DG 37:6

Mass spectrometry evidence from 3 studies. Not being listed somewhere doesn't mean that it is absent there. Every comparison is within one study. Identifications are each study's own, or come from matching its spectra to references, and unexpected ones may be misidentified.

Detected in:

Huh7 cells (Homo sapiens) | 1 study
liver (Mus musculus) | 1 study
kidney (Mus musculus) | 1 study